**NCU07263 (Carnitine/acyl carnitine carrier), Neurospora crassa [Q7S952]**

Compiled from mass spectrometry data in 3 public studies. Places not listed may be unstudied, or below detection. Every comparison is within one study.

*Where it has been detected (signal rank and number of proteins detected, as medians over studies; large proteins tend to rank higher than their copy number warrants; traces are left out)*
- mycelium: #1100 of 3600 (1 study)
- conidia: #1300 of 3600 (1 study)
- cultured cells: #1500 of 3200 (2 studies, 1500 to 1600)